Title: RTN3 (Reticulon) in Felis catus

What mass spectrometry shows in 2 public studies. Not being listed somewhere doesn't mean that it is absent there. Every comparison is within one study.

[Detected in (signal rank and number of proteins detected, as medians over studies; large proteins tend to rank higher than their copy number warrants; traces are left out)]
- brain — #810 of 1300 (1 study)
- renal medulla — #1600 of 2400 (1 study)
- renal cortex — #1800 of 2600 (1 study)